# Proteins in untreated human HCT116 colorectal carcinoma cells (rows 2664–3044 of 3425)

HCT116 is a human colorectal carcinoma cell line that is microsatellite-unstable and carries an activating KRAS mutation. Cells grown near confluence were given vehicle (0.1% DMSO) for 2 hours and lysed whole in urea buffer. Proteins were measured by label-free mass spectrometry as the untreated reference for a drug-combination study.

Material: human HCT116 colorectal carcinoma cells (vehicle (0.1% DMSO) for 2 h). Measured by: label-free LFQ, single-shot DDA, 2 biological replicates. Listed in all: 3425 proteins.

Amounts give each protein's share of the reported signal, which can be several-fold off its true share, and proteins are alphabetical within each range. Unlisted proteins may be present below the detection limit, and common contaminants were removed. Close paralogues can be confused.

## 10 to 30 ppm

| gene | protein id | protein |
| --- | --- | --- |
| ABR | Q12979 | Active breakpoint cluster region-related protein |
| ABT1 | Q9ULW3 | Activator of basal transcription 1 |
| ACTR10 | Q9NZ32 | Actin-related protein 10 |
| AFG2A | Q8NB90 | ATPase family gene 2 protein homolog A |
| ANAPC5 | Q9UJX4 | Anaphase-promoting complex subunit 5 |
| ANKHD1 | Q8IWZ3 | Ankyrin repeat and KH domain-containing protein 1 |
| ARID2 | Q68CP9 | AT-rich interactive domain-containing protein 2 |
| ARK2N | Q96B23 | Protein ARK2N |
| ASCC2 | Q9H1I8 | Activating signal cointegrator 1 complex subunit 2 |
| ATP6V0D1 | P61421 | V-type proton ATPase subunit d 1 |
| BABAM1 | Q9NWV8 | BRISC and BRCA1-A complex member 1 |
| BOD1L1 | Q8NFC6 | Biorientation of chromosomes in cell division protein 1-like 1 |
| BRCC3 | P46736 | Lys-63-specific deubiquitinase BRCC36 |
| BUD23 | O43709 | 18S rRNA (guanine-N(7))-methyltransferase |
| CASP6 | P55212 | Caspase-6 |
| CCNK | O75909 | Cyclin-K |
| CCNT1 | O60563 | Cyclin-T1 |
| CDA | P32320 | Cytidine deaminase |
| CDKN2AIP | Q9NXV6 | CDKN2A-interacting protein |
| CEP78 | Q5JTW2 | Centrosomal protein of 78 kDa |
| CHMP1A | Q9HD42 | Charged multivesicular body protein 1a |
| CHP1 | Q99653 | Calcineurin B homologous protein 1 |
| CHUK | O15111 | Inhibitor of nuclear factor kappa-B kinase subunit alpha |
| CNOT10 | Q9H9A5 | CCR4-NOT transcription complex subunit 10 |
| CNOT2 | Q9NZN8 | CCR4-NOT transcription complex subunit 2 |
| CNOT3 | O75175 | CCR4-NOT transcription complex subunit 3 |
| CRLF3 | Q8IUI8 | Cytokine receptor-like factor 3 |
| CRYL1 | Q9Y2S2 | Lambda-crystallin homolog |
| DCTD | P32321 | Deoxycytidylate deaminase |
| DERL1 | Q9BUN8 | Derlin-1 |
| DHODH | Q02127 | Dihydroorotate dehydrogenase (quinone), mitochondrial |
| DHX37 | Q8IY37 | Probable ATP-dependent RNA helicase DHX37 |
| DPM1 | O60762 | Dolichol-phosphate mannosyltransferase subunit 1 |
| DPM3 | Q9P2X0 | Dolichol-phosphate mannosyltransferase subunit 3 |
| DTX3L | Q8TDB6 | E3 ubiquitin-protein ligase DTX3L |
| EARS2 | Q5JPH6 | Nondiscriminating glutamyl-tRNA synthetase EARS2, mitochondrial |
| EGFR | P00533 | Epidermal growth factor receptor |
| EGLN1 | Q9GZT9 | Egl nine homolog 1 |
| EHBP1L1 | Q8N3D4 | EH domain-binding protein 1-like protein 1 |
| ELOVL1 | Q9BW60 | Very long chain fatty acid elongase 1 |
| ERLIN1 | O75477 | Erlin-1 |
| ESRP1 | Q6NXG1 | Epithelial splicing regulatory protein 1 |
| EXOC4 | Q96A65 | Exocyst complex component 4 |
| EXOC7 | Q9UPT5 | Exocyst complex component 7 |
| FAM114A1 | Q8IWE2 | Protein NOXP20 |
| FAM120B | Q96EK7 | Constitutive coactivator of peroxisome proliferator-activated receptor gamma |
| FANCD2 | Q9BXW9 | Fanconi anemia group D2 protein |
| FDX1 | P10109 | Adrenodoxin, mitochondrial |
| FKBP8 | Q14318 | Peptidyl-prolyl cis-trans isomerase FKBP8 |
| FOSL1 | P15407 | Fos-related antigen 1 |
| FTL | P02792 | Ferritin light chain |
| GDAP1 | Q8TB36 | Ganglioside-induced differentiation-associated protein 1 |
| GFER | P55789 | FAD-linked sulfhydryl oxidase ALR |
| GINS1 | Q14691 | DNA replication complex GINS protein PSF1 |
| GPC4 | O75487 | Glypican-4 |
| GRK2 | P25098 | Beta-adrenergic receptor kinase 1 |
| GTF2H2C/GTF2H2 | Q6P1K8 | General transcription factor IIH subunit 2-like protein |
| H1-4 | P10412 | Histone H1.4 |
| HAUS6 | Q7Z4H7 | HAUS augmin-like complex subunit 6 |
| HDHD2 | Q9H0R4 | Haloacid dehalogenase-like hydrolase domain-containing protein 2 |
| HDHD3 | Q9BSH5 | Haloacid dehalogenase-like hydrolase domain-containing protein 3 |
| HEXA | P06865 | Beta-hexosaminidase subunit alpha |
| HIKESHI | Q53FT3 | Protein Hikeshi |
| HMCES | Q96FZ2 | Abasic site processing protein HMCES |
| HMGCL | P35914 | Hydroxymethylglutaryl-CoA lyase, mitochondrial |
| IFIT5 | Q13325 | Interferon-induced protein with tetratricopeptide repeats 5 |
| IMUP | Q9GZP8 | Immortalization up-regulated protein |
| INTS13 | Q9NVM9 | Integrator complex subunit 13 |
| INTS3 | Q68E01 | Integrator complex subunit 3 |
| KCTD5 | Q9NXV2 | BTB/POZ domain-containing protein KCTD5 |
| KEAP1 | Q14145 | Kelch-like ECH-associated protein 1 |
| KPNA6 | O60684 | Importin subunit alpha-7 |
| L3MBTL3 | Q96JM7 | Lethal(3)malignant brain tumor-like protein 3 |
| LAMP2 | P13473 | Lysosome-associated membrane glycoprotein 2 |
| LBR | Q14739 | Delta(14)-sterol reductase LBR |
| LGALS8 | O00214 | Galectin-8 |
| LRSAM1 | Q6UWE0 | E3 ubiquitin-protein ligase LRSAM1 |
| LUZP1 | Q86V48 | Leucine zipper protein 1 |
| MACROH2A2 | Q9P0M6 | Core histone macro-H2A.2 |
| MAP2 | P11137 | Microtubule-associated protein 2 |
| MAP4K4 | O95819 | Mitogen-activated protein kinase kinase kinase kinase 4 |
| MAP7 | Q14244 | Ensconsin |
| MARS2 | Q96GW9 | Methionine--tRNA ligase, mitochondrial |
| MBOAT7 | Q96N66 | Membrane-bound acylglycerophosphatidylinositol O-acyltransferase MBOAT7 |
| MED15 | Q96RN5 | Mediator of RNA polymerase II transcription subunit 15 |
| MED20 | Q9H944 | Mediator of RNA polymerase II transcription subunit 20 |
| MEPCE | Q7L2J0 | 7SK snRNA methylphosphate capping enzyme |
| MICOS13 | Q5XKP0 | MICOS complex subunit MIC13 |
| MIEN1 | Q9BRT3 | Migration and invasion enhancer 1 |
| MLKL | Q8NB16 | Mixed lineage kinase domain-like protein |
| MPHOSPH6 | Q99547 | M-phase phosphoprotein 6 |
| MRI1 | Q9BV20 | Methylthioribose-1-phosphate isomerase |
| MRPL23 | Q16540 | Large ribosomal subunit protein uL23m |
| MRPS11 | P82912 | Small ribosomal subunit protein uS11m |
| MRPS12 | O15235 | Small ribosomal subunit protein uS12m |
| MSTO1 | Q9BUK6 | Protein misato homolog 1 |
| MTX1 | Q13505 | Metaxin-1 |
| MTX2 | O75431 | Metaxin-2 |
| MVD | P53602 | Diphosphomevalonate decarboxylase |
| NAGA | P17050 | Alpha-N-acetylgalactosaminidase |
| NCEH1 | Q6PIU2 | Neutral cholesterol ester hydrolase 1 |
| NDUFB6 | O95139 | NADH dehydrogenase [ubiquinone] 1 beta subcomplex subunit 6 |
| NDUFB7 | P17568 | NADH dehydrogenase [ubiquinone] 1 beta subcomplex subunit 7 |
| NOL3 | O60936 | Nucleolar protein 3 |
| NSDHL | Q15738 | Sterol-4-alpha-carboxylate 3-dehydrogenase, decarboxylating |
| NTPCR | Q9BSD7 | Cancer-related nucleoside-triphosphatase |
| NUCKS1 | Q9H1E3 | Nuclear ubiquitous casein and cyclin-dependent kinase substrate 1 |
| NUDT1 | P36639 | Oxidized purine nucleoside triphosphate hydrolase |
| OXA1L | Q15070 | Mitochondrial inner membrane protein OXA1L |
| OXSM | Q9NWU1 | 3-oxoacyl-[acyl-carrier-protein] synthase, mitochondrial |
| PANK4 | Q9NVE7 | 4'-phosphopantetheine phosphatase |
| PHC2 | Q8IXK0 | Polyhomeotic-like protein 2 |
| PKN2 | Q16513 | Serine/threonine-protein kinase N2 |
| PKP2 | Q99959 | Plakophilin-2 |
| PLBD2 | Q8NHP8 | Putative phospholipase B-like 2 |
| PLCG1 | P19174 | 1-phosphatidylinositol 4,5-bisphosphate phosphodiesterase gamma-1 |
| PLSCR1 | O15162 | Phospholipid scramblase 1 |
| PMVK | Q15126 | Phosphomevalonate kinase |
| POLA1 | P09884 | DNA polymerase alpha catalytic subunit |
| PPM1B | O75688 | Protein phosphatase 1B |
| PPP6R1 | Q9UPN7 | Serine/threonine-protein phosphatase 6 regulatory subunit 1 |
| PPWD1 | Q96BP3 | Peptidylprolyl isomerase domain and WD repeat-containing protein 1 |
| PRCC | Q92733 | Proline-rich protein PRCC |
| PRKACB | P22694 | cAMP-dependent protein kinase catalytic subunit beta |
| PRKAG1 | P54619 | 5'-AMP-activated protein kinase subunit gamma-1 |
| PRKCD | Q05655 | Protein kinase C delta type |
| PURA | Q00577 | Transcriptional activator protein Pur-alpha |
| PVR | P15151 | Poliovirus receptor |
| QRICH1 | Q2TAL8 | Transcriptional regulator QRICH1 |
| QTRT1 | Q9BXR0 | Queuine tRNA-ribosyltransferase catalytic subunit 1 |
| RAC3 | P60763 | Ras-related C3 botulinum toxin substrate 3 |
| RBM12B | Q8IXT5 | RNA-binding protein 12B |
| RBM33 | Q96EV2 | RNA-binding protein 33 |
| RDH13 | Q8NBN7 | Retinol dehydrogenase 13 |
| RNF14 | Q9UBS8 | E3 ubiquitin-protein ligase RNF14 |
| RPS27L | Q71UM5 | Ribosomal protein eS27-like |
| RPUSD2 | Q8IZ73 | Pseudouridylate synthase RPUSD2 |
| RRN3 | Q9NYV6 | RNA polymerase I-specific transcription initiation factor RRN3 |
| RSF1 | Q96T23 | Remodeling and spacing factor 1 |
| RSRC2 | Q7L4I2 | Arginine/serine-rich coiled-coil protein 2 |
| SAR1B | Q9Y6B6 | Small COPII coat GTPase SAR1B |
| SEC16A | O15027 | Protein transport protein Sec16A |
| SETD7 | Q8WTS6 | Histone-lysine N-methyltransferase SETD7 |
| SFXN3 | Q9BWM7 | Sideroflexin-3 |
| SIRT1 | Q96EB6 | NAD-dependent protein deacetylase sirtuin-1 |
| SLC35B2 | Q8TB61 | Adenosine 3'-phospho 5'-phosphosulfate transporter 1 |
| SNTB2 | Q13425 | Beta-2-syntrophin |
| SNX17 | Q15036 | Sorting nexin-17 |
| SNX9 | Q9Y5X1 | Sorting nexin-9 |
| SP1 | P08047 | Transcription factor Sp1 |
| SRSF4 | Q08170 | Serine/arginine-rich splicing factor 4 |
| TBC1D8B | Q0IIM8 | TBC1 domain family member 8B |
| TERF2 | Q15554 | Telomeric repeat-binding factor 2 |
| TEX10 | Q9NXF1 | Testis-expressed protein 10 |
| THOC6 | Q86W42 | THO complex subunit 6 |
| TMF1 | P82094 | TATA element modulatory factor |
| TNPO2 | O14787 | Transportin-2 |
| TOM1 | O60784 | Target of Myb1 membrane trafficking protein |
| TONSL | Q96HA7 | Tonsoku-like protein |
| TOR1AIP2 | Q8NFQ8 | Torsin-1A-interacting protein 2 |
| TPMT | P51580 | Thiopurine S-methyltransferase |
| TRIM32 | Q13049 | E3 ubiquitin-protein ligase TRIM32 |
| TRIP4 | Q15650 | Activating signal cointegrator 1 |
| TRNT1 | Q96Q11 | CCA tRNA nucleotidyltransferase 1, mitochondrial |
| UBL4A | P11441 | Ubiquitin-like protein 4A |
| UNG | P13051 | Uracil-DNA glycosylase |
| USP19 | O94966 | Ubiquitin carboxyl-terminal hydrolase 19 |
| VANGL1 | Q8TAA9 | Vang-like protein 1 |
| VPS33B | Q9H267 | Vacuolar protein sorting-associated protein 33B |
| WAC | Q9BTA9 | WW domain-containing adapter protein with coiled-coil |
| WDR6 | Q9NNW5 | tRNA (34-2'-O)-methyltransferase regulator WDR6 |
| WLS | Q5T9L3 | Protein wntless homolog |
| WNK1 | Q9H4A3 | Serine/threonine-protein kinase WNK1 |
| XPO6 | Q96QU8 | Exportin-6 |
| XRCC4 | Q13426 | DNA repair protein XRCC4 |
| YTHDF1 | Q9BYJ9 | YTH domain-containing family protein 1 |
| ZFAND5 | O76080 | AN1-type zinc finger protein 5 |
| ZFP91 | Q96JP5 | E3 ubiquitin-protein ligase ZFP91 |
| ZMYM3 | Q14202 | Zinc finger MYM-type protein 3 |
| ZNF598 | Q86UK7 | E3 ubiquitin-protein ligase ZNF598 |
| ZNF787 | Q6DD87 | Zinc finger protein 787 |

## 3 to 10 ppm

| gene | accession | description |
| --- | --- | --- |
| ABRAXAS2 | Q15018 | BRISC complex subunit Abraxas 2 |
| ACTR8 | Q9H981 | Actin-related protein 8 |
| ADD3 | Q9UEY8 | Gamma-adducin |
| ADPGK | Q9BRR6 | ADP-dependent glucokinase |
| AGPAT5 | Q9NUQ2 | 1-acyl-sn-glycerol-3-phosphate acyltransferase epsilon |
| AIFM2 | Q9BRQ8 | Ferroptosis suppressor protein 1 |
| AKAP9 | Q99996 | A-kinase anchor protein 9 |
| AKT1 | P31749 | RAC-alpha serine/threonine-protein kinase |
| ALKBH5 | Q6P6C2 | RNA demethylase ALKBH5 |
| ANKRD39 | Q53RE8 | Ankyrin repeat domain-containing protein 39 |
| ARAP1 | Q96P48 | Arf-GAP with Rho-GAP domain, ANK repeat and PH domain-containing protein 1 |
| ARHGAP12 | Q8IWW6 | Rho GTPase-activating protein 12 |
| ARHGEF12 | Q9NZN5 | Rho guanine nucleotide exchange factor 12 |
| ARHGEF16 | Q5VV41 | Rho guanine nucleotide exchange factor 16 |
| ARL6IP4 | Q66PJ3 | ADP-ribosylation factor-like protein 6-interacting protein 4 |
| ATG16L1 | Q676U5 | Autophagy-related protein 16-1 |
| ATP13A1 | Q9HD20 | Endoplasmic reticulum transmembrane helix translocase |
| ATP5MF | P56134 | ATP synthase F(0) complex subunit f, mitochondrial |
| ATRX | P46100 | Transcriptional regulator ATRX |
| AURKB | Q96GD4 | Aurora kinase B |
| BAZ1A | Q9NRL2 | Bromodomain adjacent to zinc finger domain protein 1A |
| BAZ1B | Q9UIG0 | Tyrosine-protein kinase BAZ1B |
| BIN1 | O00499 | Myc box-dependent-interacting protein 1 |
| BRK1 | Q8WUW1 | Protein BRICK1 |
| CACTIN | Q8WUQ7 | Splicing factor Cactin |
| CARMIL2 | Q6F5E8 | Capping protein, Arp2/3 and myosin-I linker protein 2 |
| CASC3 | O15234 | Protein CASC3 |
| CASK | O14936 | Peripheral plasma membrane protein CASK |
| CAV1/CAV3 | Q03135 | Caveolin-1 |
| CBX8 | Q9HC52 | Chromobox protein homolog 8 |
| CCDC137 | Q6PK04 | Coiled-coil domain-containing protein 137 |
| CCNH | P51946 | Cyclin-H |
| CDC23 | Q9UJX2 | Cell division cycle protein 23 homolog |
| CDK12 | Q9NYV4 | Cyclin-dependent kinase 12 |
| CDKN1A | P38936 | Cyclin-dependent kinase inhibitor 1 |
| CFAP298 | P57076 | Cilia- and flagella-associated protein 298 |
| CHCHD10 | Q8WYQ3 | Coiled-coil-helix-coiled-coil-helix domain-containing protein 10, mitochondrial |
| CHMP4A | Q9BY43 | Charged multivesicular body protein 4a |
| CHTF18 | Q8WVB6 | Chromosome transmission fidelity protein 18 homolog |
| CLPB | Q9H078 | Mitochondrial disaggregase |
| CLU | P10909 | Clusterin |
| COG5 | Q9UP83 | Conserved oligomeric Golgi complex subunit 5 |
| COX7A2L | O14548 | Cytochrome c oxidase subunit 7A2-like, mitochondrial |
| CREG1 | O75629 | Protein CREG1 |
| CRYZL1 | O95825 | Quinone oxidoreductase-like protein 1 |
| CWC22 | Q9HCG8 | Pre-mRNA-splicing factor CWC22 homolog |
| DAG1 | Q14118 | Dystroglycan 1 |
| DARS2 | Q6PI48 | Aspartate--tRNA ligase, mitochondrial |
| DAXX | Q9UER7 | Death domain-associated protein 6 |
| DCAF8 | Q5TAQ9 | DDB1- and CUL4-associated factor 8 |
| DEF6 | Q9H4E7 | Differentially expressed in FDCP 6 homolog |
| DHCR7 | Q9UBM7 | 7-dehydrocholesterol reductase |
| DHRS1 | Q96LJ7 | Dehydrogenase/reductase SDR family member 1 |
| DHX32 | Q7L7V1 | Putative pre-mRNA-splicing factor ATP-dependent RNA helicase DHX32 |
| DNAJB6 | O75190 | DnaJ homolog subfamily B member 6 |
| DNAJC5 | Q9H3Z4 | DnaJ homolog subfamily C member 5 |
| DVL2 | O14641 | Segment polarity protein dishevelled homolog DVL-2 |
| DYNC1LI2 | O43237 | Cytoplasmic dynein 1 light intermediate chain 2 |
| ECD | O95905 | Protein ecdysoneless homolog |
| ECSIT | Q9BQ95 | Evolutionarily conserved signaling intermediate in Toll pathway, mitochondrial |
| EFL1 | Q7Z2Z2 | Elongation factor-like GTPase 1 |
| EHD2 | Q9NZN4 | EH domain-containing protein 2 |
| EMC1 | Q8N766 | ER membrane protein complex subunit 1 |
| EPB41L1 | Q9H4G0 | Band 4.1-like protein 1 |
| EPS8 | Q12929 | Epidermal growth factor receptor kinase substrate 8 |
| ERC1 | Q8IUD2 | ELKS/Rab6-interacting/CAST family member 1 |
| ERGIC3 | Q9Y282 | Endoplasmic reticulum-Golgi intermediate compartment protein 3 |
| ESYT2 | A0FGR8 | Extended synaptotagmin-2 |
| EYA3 | Q99504 | Protein phosphatase EYA3 |
| FAHD2A | Q96GK7 | Oxaloacetate tautomerase FAHD2A, mitochondrial |
| FAM169A | Q9Y6X4 | Soluble lamin-associated protein of 75 kDa |
| FBXO22 | Q8NEZ5 | F-box only protein 22 |
| FER | P16591 | Tyrosine-protein kinase Fer |
| FKBP15 | Q5T1M5 | FK506-binding protein 15 |
| FOCAD | Q5VW36 | Focadhesin |
| FSAF1 | Q8NDD1 | 40S small subunit processome assembly factor 1 |
| FUCA1 | P04066 | Tissue alpha-L-fucosidase |
| FUCA2 | Q9BTY2 | Plasma alpha-L-fucosidase |
| FYCO1 | Q9BQS8 | FYVE and coiled-coil domain-containing protein 1 |
| GCDH | Q92947 | Glutaryl-CoA dehydrogenase, mitochondrial |
| GDF15 | Q99988 | Growth/differentiation factor 15 |
| GMPR | P36959 | GMP reductase 1 |
| GOLM1 | Q8NBJ4 | Golgi membrane protein 1 |
| GPN3 | Q9UHW5 | GPN-loop GTPase 3 |
| GTF2E2 | P29084 | Transcription initiation factor IIE subunit beta |
| HACD3 | Q9P035 | Very-long-chain (3R)-3-hydroxyacyl-CoA dehydratase 3 |
| HACL1 | Q9UJ83 | 2-hydroxyacyl-CoA lyase 1 |
| HEATR3 | Q7Z4Q2 | HEAT repeat-containing protein 3 |
| HGFAC | Q04756 | Hepatocyte growth factor activator serine protease |
| HSD17B11 | Q8NBQ5 | Estradiol 17-beta-dehydrogenase 11 |
| INTS9 | Q9NV88 | Integrator complex subunit 9 |
| IPO11 | Q9UI26 | Importin-11 |
| KIAA1671 | Q9BY89 | Uncharacterized protein KIAA1671 |
| KIF15 | Q9NS87 | Kinesin-like protein KIF15 |
| KIF20A | O95235 | Kinesin-like protein KIF20A |
| KITLG | P21583 | Kit ligand |
| LAMTOR2 | Q9Y2Q5 | Ragulator complex protein LAMTOR2 |
| LAMTOR3 | Q9UHA4 | Ragulator complex protein LAMTOR3 |
| LRRC40 | Q9H9A6 | Leucine-rich repeat-containing protein 40 |
| LRWD1 | Q9UFC0 | Leucine-rich repeat and WD repeat-containing protein 1 |
| MAN2B1 | O00754 | Lysosomal alpha-mannosidase |
| MBD3 | O95983 | Methyl-CpG-binding domain protein 3 |
| MDK | P21741 | Midkine |
| MED12 | Q93074 | Mediator of RNA polymerase II transcription subunit 12 |
| METTL16 | Q86W50 | RNA N(6)-adenosine-methyltransferase METTL16 |
| METTL3 | Q86U44 | N(6)-adenosine-methyltransferase catalytic subunit METTL3 |
| MRPL51 | Q4U2R6 | Large ribosomal subunit protein mL51 |
| MRPL57 | Q9BQC6 | Large ribosomal subunit protein mL63 |
| MRPS17 | Q9Y2R5 | Small ribosomal subunit protein uS17m |
| MRPS24 | Q96EL2 | Small ribosomal subunit protein uS3m |
| MRRF | Q96E11 | Ribosome-recycling factor, mitochondrial |
| MYD88 | Q99836 | Myeloid differentiation primary response protein MyD88 |
| NAA20 | P61599 | N-alpha-acetyltransferase 20 |
| NDUFB11 | Q9NX14 | NADH dehydrogenase [ubiquinone] 1 beta subcomplex subunit 11, mitochondrial |
| NDUFS5 | O43920 | NADH dehydrogenase [ubiquinone] iron-sulfur protein 5 |
| NEDD1 | Q8NHV4 | Protein NEDD1 |
| NFS1 | Q9Y697 | Cysteine desulfurase |
| NMRAL1 | Q9HBL8 | NmrA-like family domain-containing protein 1 |
| NRF1 | Q16656 | Nuclear respiratory factor 1 |
| NSD2 | O96028 | Histone-lysine N-methyltransferase NSD2 |
| NT5E | P21589 | 5'-nucleotidase |
| NUB1 | Q9Y5A7 | NEDD8 ultimate buster 1 |
| NUDT3 | O95989 | Diphosphoinositol polyphosphate phosphohydrolase 1 |
| NVL | O15381 | Nuclear valosin-containing protein-like |
| NXN | Q6DKJ4 | Nucleoredoxin |
| OSBPL11 | Q9BXB4 | Oxysterol-binding protein-related protein 11 |
| OSTF1 | Q92882 | Osteoclast-stimulating factor 1 |
| OTUD4 | Q01804 | OTU domain-containing protein 4 |
| OVCA2 | Q8WZ82 | Esterase OVCA2 |
| PDS5B | Q9NTI5 | Sister chromatid cohesion protein PDS5 homolog B |
| PDXP | Q96GD0 | Chronophin |
| PHRF1 | Q9P1Y6 | PHD and RING finger domain-containing protein 1 |
| PLCG2 | P16885 | 1-phosphatidylinositol 4,5-bisphosphate phosphodiesterase gamma-2 |
| PLXNB2 | O15031 | Plexin-B2 |
| POLR3C | Q9BUI4 | DNA-directed RNA polymerase III subunit RPC3 |
| PON2 | Q15165 | Serum paraoxonase/arylesterase 2 |
| POU2F1 | P14859 | POU domain, class 2, transcription factor 1 |
| PPP1R11 | O60927 | E3 ubiquitin-protein ligase PPP1R11 |
| PREB | Q9HCU5 | Guanine nucleotide-exchange factor SEC12 |
| PRKD2 | Q9BZL6 | Serine/threonine-protein kinase D2 |
| PRORP | O15091 | Mitochondrial ribonuclease P catalytic subunit |
| PRPF38B | Q5VTL8 | Pre-mRNA-splicing factor 38B |
| QSOX2 | Q6ZRP7 | Sulfhydryl oxidase 2 |
| RAB11FIP1 | Q6WKZ4 | Rab11 family-interacting protein 1 |
| RAB5A | P20339 | Ras-related protein Rab-5A |
| RABL2B/RABL2A | Q9UNT1 | Rab-like protein 2B |
| RBM27 | Q9P2N5 | RNA-binding protein 27 |
| RBM42 | Q9BTD8 | RNA-binding protein 42 |
| RCHY1 | Q96PM5 | RING finger and CHY zinc finger domain-containing protein 1 |
| RIN1 | Q13671 | Ras and Rab interactor 1 |
| RNF113A | O15541 | E3 ubiquitin-protein ligase RNF113A |
| RNF7 | Q9UBF6 | RING-box protein 2 |
| RNGTT | O60942 | mRNA-capping enzyme |
| ROCK2 | O75116 | Rho-associated protein kinase 2 |
| RRP7A | Q9Y3A4 | Ribosomal RNA-processing protein 7 homolog A |
| RSBN1 | Q5VWQ0 | Lysine-specific demethylase 9 |
| RTCA | O00442 | RNA 3'-terminal phosphate cyclase |
| RTKN | Q9BST9 | Rhotekin |
| SACM1L | Q9NTJ5 | Phosphatidylinositol-3-phosphatase SAC1 |
| SBNO1 | A3KN83 | Protein strawberry notch homolog 1 |
| SCRN2 | Q96FV2 | Secernin-2 |
| SDSL | Q96GA7 | Serine dehydratase-like |
| SEC24D | O94855 | Protein transport protein Sec24D |
| SENP3 | Q9H4L4 | Sentrin-specific protease 3 |
| SETD3 | Q86TU7 | Actin-histidine N-methyltransferase |
| SH3GLB2 | Q9NR46 | Endophilin-B2 |
| SIRT5 | Q9NXA8 | NAD-dependent protein deacylase sirtuin-5, mitochondrial |
| SLC25A32 | Q9H2D1 | Solute carrier family 25 member 32 |
| SNCG | O76070 | Gamma-synuclein |
| SPAG5 | Q96R06 | Sperm-associated antigen 5 |
| SRFBP1 | Q8NEF9 | Serum response factor-binding protein 1 |
| STARD10 | Q9Y365 | START domain-containing protein 10 |
| STXBP3 | O00186 | Syntaxin-binding protein 3 |
| SWAP70 | Q9UH65 | Switch-associated protein 70 |
| TAF10 | Q12962 | Transcription initiation factor TFIID subunit 10 |
| TBC1D9B | Q66K14 | TBC1 domain family member 9B |
| TBK1 | Q9UHD2 | Serine/threonine-protein kinase TBK1 |
| TCF7L2 | Q9NQB0 | Transcription factor 7-like 2 |
| TFB2M | Q9H5Q4 | Dimethyladenosine transferase 2, mitochondrial |
| THEM4 | Q5T1C6 | Acyl-coenzyme A thioesterase THEM4 |
| THOC7 | Q6I9Y2 | THO complex subunit 7 |
| TMEM263 | Q8WUH6 | Transmembrane protein 263 |
| TMSB15B/TMSB15A | P0CG35 | Thymosin beta-15B |
| TOE1 | Q96GM8 | Target of EGR1 protein 1 |
| TOX4 | O94842 | TOX high mobility group box family member 4 |
| TRIM24 | O15164 | Transcription intermediary factor 1-alpha |
| TST | Q16762 | Thiosulfate sulfurtransferase |
| UBE2E2 | Q96LR5 | Ubiquitin-conjugating enzyme E2 E2 |
| URB1 | O60287 | Nucleolar pre-ribosomal-associated protein 1 |
| UTP25 | Q68CQ4 | U3 small nucleolar RNA-associated protein 25 homolog |
| VIRMA | Q69YN4 | Protein virilizer homolog |
| VMP1 | Q96GC9 | Vacuole membrane protein 1 |
| WASF2 | Q9Y6W5 | Actin-binding protein WASF2 |
| WDR45B | Q5MNZ6 | WD repeat domain phosphoinositide-interacting protein 3 |
| XPNPEP3 | Q9NQH7 | Xaa-Pro aminopeptidase 3 |
| YTHDC2 | Q9H6S0 | 3'-5' RNA helicase YTHDC2 |
| ZC3HAV1L | Q96H79 | Zinc finger CCCH-type antiviral protein 1-like |
| ZFAND6 | Q6FIF0 | AN1-type zinc finger protein 6 |
| ZNF24 | P17028 | Zinc finger protein 24 |
| ZNF280C | Q8ND82 | Zinc finger protein 280C |